Title: Glycine max GLYMA_06G015900, Glyceraldehyde-3-phosphate dehydrogenase

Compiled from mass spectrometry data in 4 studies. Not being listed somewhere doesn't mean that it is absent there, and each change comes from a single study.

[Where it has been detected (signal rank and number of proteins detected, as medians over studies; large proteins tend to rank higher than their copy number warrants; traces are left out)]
- leaf	rank 46 of 1800 (3 studies, 36 to 120)
- leaf (Glycine max with Tetranychus urticae)	rank 63 of 840 (1 study)
- root	rank 630 of 5500 (1 study)